inab, Internexin neuronal intermediate filament protein, alpha b in Danio rerio

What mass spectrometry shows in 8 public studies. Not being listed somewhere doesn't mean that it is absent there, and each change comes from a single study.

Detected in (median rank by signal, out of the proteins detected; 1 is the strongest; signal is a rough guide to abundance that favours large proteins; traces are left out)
- tectum and habenula  #72 of 720 (1 study)
- telencephalon  #92 of 700 (1 study)
- medulla oblongata  #150 of 580 (1 study)
- eye  #260 of 1700 (2 studies, 210 to 320)
- larva  #340 of 1300 (1 study)
- larval trunk  #1100 of 5700 (1 study)
- embryo  #840 of 1500 (1 study)
- atrium  #2500 of 5300 (1 study)

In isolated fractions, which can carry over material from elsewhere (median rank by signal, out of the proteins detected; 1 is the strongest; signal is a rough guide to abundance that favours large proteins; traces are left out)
- brain, myelin  #23 of 480 (1 study)